== Akkermansia muciniphila Amuc_1327 (3-oxoacyl-[acyl-carrier-protein] synthase 2) ==

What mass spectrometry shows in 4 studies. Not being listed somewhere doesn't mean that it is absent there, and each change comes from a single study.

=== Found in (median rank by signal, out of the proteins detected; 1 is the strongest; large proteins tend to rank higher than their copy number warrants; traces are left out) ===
cultured cells: rank 130 of 1100 (2 studies, 110 to 160)
feces (Mus musculus with Bacteroides caecimuris with Akkermansia muciniphila): rank 2200 of 3900 (1 study)

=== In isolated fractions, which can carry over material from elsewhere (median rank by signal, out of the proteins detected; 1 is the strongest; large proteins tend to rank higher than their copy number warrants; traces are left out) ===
cultured cells, EV-free supernatant: rank 26 of 1000 (1 study)

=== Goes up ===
added Akkermansia muciniphila vs Bacteroides caecimuris alone, in control mice [feces of gnotobiotic mice colonized with Bacteroides caecimuris]: quantified only in wild type, +Akkermansia (n=6)

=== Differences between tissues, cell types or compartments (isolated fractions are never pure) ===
extracellular vesicles vs EV-free supernatant [secreted fractions of Akkermansia muciniphila culture medium]: 21× lower (n=3)